**CTHT_0068390, ATP-dependent Clp protease proteolytic subunit, Chaetomium thermophilum**

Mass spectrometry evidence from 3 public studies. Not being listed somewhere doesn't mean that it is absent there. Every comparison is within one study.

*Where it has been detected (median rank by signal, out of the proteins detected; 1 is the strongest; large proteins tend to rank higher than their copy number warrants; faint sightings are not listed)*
mycelium | #1300 of 3700 (1 study)
cultured cells | #2200 of 5000 (1 study)

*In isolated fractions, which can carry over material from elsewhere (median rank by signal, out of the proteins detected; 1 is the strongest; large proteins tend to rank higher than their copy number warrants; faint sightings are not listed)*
cultured cells, high-molecular-weight SEC fractions | #790 of 3000 (1 study)